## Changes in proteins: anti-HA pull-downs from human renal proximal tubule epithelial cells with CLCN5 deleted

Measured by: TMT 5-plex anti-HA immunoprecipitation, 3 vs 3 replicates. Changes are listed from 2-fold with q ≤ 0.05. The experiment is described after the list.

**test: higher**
  ANPEP – Aminopeptidase N: 3-fold
  TMEM9 – Proton-transporting V-type ATPase complex assembly regulator TMEM9: 2.8-fold
  TMEM9B – Transmembrane protein 9B: 2.7-fold

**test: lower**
  PTGES2 – Prostaglandin E synthase 2: 4-fold
  ZNHIT2 – Zinc finger HIT domain-containing protein 2: 3-fold
  VDAC2 – Non-selective voltage-gated ion channel VDAC2: 2.7-fold
  VDAC1 – Non-selective voltage-gated ion channel VDAC1: 2.7-fold
  GPNMB – Transmembrane glycoprotein NMB: 2.4-fold
  CD63 – CD63 antigen: 2.4-fold
  ANKRD13A – Ankyrin repeat domain-containing protein 13A: 2.4-fold
  AP5Z1 – AP-5 complex subunit zeta-1: 2.4-fold
  TMEM43 – Transmembrane protein 43: 2.3-fold
  SLC3A2 – 4F2 cell-surface antigen heavy chain: 2.3-fold
  MLEC – Malectin: 2.2-fold
  CHP1 – Calcineurin B homologous protein 1: 2.2-fold
  RPN1 – Dolichyl-diphosphooligosaccharide--protein glycosyltransferase subunit 1: 2.2-fold
  TMED10 – Transmembrane emp24 domain-containing protein 10: 2.1-fold
  SLC7A5 – Large neutral amino acids transporter small subunit 1: 2.1-fold
  CYSTM1 – Cysteine-rich and transmembrane domain-containing protein 1: 2.1-fold
  XDH – Xanthine dehydrogenase/oxidase: 2.1-fold
  PGRMC2 – Membrane-associated progesterone receptor component 2: 2.1-fold
  LAMA3 – Laminin subunit alpha-3: 2.1-fold
  HM13 – Signal peptide peptidase: 2-fold

The comparison: ClC-5 mutant type 3 vs wild-type ClC-5 pull-down. ClC-5, the product of CLCN5, exchanges chloride for protons in proximal tubule endosomes, and its mutation causes the kidney disorder Dent's disease. In human proximal tubule epithelial cells with endogenous CLCN5 removed, HA-tagged wild-type ClC-5 or one of three disease-causing variants (V523∆, E527D or I524K) was reintroduced. Which variant this one is was not specified. Anti-HA pull-downs from the mutant cells were compared with those from wild-type cells.

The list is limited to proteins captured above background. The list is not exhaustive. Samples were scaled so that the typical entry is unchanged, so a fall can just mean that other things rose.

This mutant co-purifies less of several ER and secretory-pathway proteins, including RPN1, malectin, HM13 and TMED10. It also co-purifies less of both halves of the LAT1 amino acid transporter, SLC7A5 and SLC3A2. By contrast, aminopeptidase N and the endolysosomal proteins TMEM9 and TMEM9B are recovered more, consistent with an altered set of partners along the trafficking route.